== Metabolites identified in purple passion fruit (Passiflora edulis) ==

Purple passion fruit was extracted and analysed by untargeted liquid chromatography with tandem mass spectrometry as part of a survey of many foods. Compounds were named by matching fragment spectra to libraries and represent only a small part of the fruit's chemistry.

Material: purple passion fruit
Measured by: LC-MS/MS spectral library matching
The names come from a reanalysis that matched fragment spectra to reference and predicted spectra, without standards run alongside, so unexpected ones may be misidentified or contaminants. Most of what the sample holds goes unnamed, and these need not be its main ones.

1-Acetyl-beta-carboline; 1-beta-D-Glucopyranosyl-tryptophan; 12-Hydroxyjasmonic acid; Citric acid; Diferuloylputrescine; Diferuloylspermidine; Feruloylputrescine; Glycerophosphocholine; Pantothenic acid; Tetrahydroharman-3-carboxylic acid; Tryptophan.

Several matches are hydroxycinnamic acid amides of polyamines (feruloylputrescine, diferuloylputrescine, diferuloylspermidine), which plants accumulate in reproductive tissues. Beta-carboline alkaloids such as 1-acetyl-beta-carboline and tetrahydroharman-3-carboxylic acid also appear, in keeping with reports of harmala-type alkaloids in Passiflora.